== DLG1 (Disks large homolog 1), Bos taurus ==

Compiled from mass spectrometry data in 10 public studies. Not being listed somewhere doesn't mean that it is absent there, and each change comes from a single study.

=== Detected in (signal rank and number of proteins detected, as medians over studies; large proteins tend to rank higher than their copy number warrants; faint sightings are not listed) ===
- arcuate nucleus	rank 650 of 4300 (1 study)
- kidney	rank 1100 of 5200 (1 study)
- testis	rank 1400 of 4400 (1 study)
- cerebral cortex	rank 750 of 1200 (1 study)
- rumen epithelium	rank 1200 of 3000 (1 study)
- granulosa cells	rank 1500 of 4100 (1 study)
- anterior pituitary	rank 1700 of 3800 (1 study)
- myoblasts	rank 2000 of 4800 (1 study)
- submandibular gland	rank 1700 of 3100 (1 study)

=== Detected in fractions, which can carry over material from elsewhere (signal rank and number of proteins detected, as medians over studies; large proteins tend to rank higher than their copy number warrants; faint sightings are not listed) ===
- BL20 cells, extracellular vesicles (Bos taurus with Theileria annulata)	rank 160 of 810 (1 study)